## Sister chromatid cohesion protein PDS5-like A (I79_020976), Cricetulus griseus

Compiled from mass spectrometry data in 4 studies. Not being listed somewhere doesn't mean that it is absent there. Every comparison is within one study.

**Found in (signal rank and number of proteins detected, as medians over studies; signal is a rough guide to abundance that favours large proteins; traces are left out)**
• CHO-K1GS cells; rank 790 of 4700 (1 study)
• CHO-K1 cells; rank 1000 of 4400 (3 studies, 910 to 1000)

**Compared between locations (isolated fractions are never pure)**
• Cricetulus griseus CHO-K1 cells; small extracellular vesicles vs soluble host cell protein, late death phase: quantified only in HCP late death (n=2)